# Xenopus laevis HELLS protein (hells)

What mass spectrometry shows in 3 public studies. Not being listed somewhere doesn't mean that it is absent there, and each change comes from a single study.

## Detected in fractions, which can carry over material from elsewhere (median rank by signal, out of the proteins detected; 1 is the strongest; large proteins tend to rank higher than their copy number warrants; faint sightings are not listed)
  egg extract, chromatin | no. 41 of 1100 (2 studies, 32 to 50)

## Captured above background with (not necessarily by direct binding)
  SCAI-C antibody pull-down vs control IgG [antibody pull-downs from Xenopus laevis egg extract]: 3.2x (n=4)
  DNA beads vs control [DNA-bead pull-downs from Xenopus laevis egg extract]: 20x (n=4)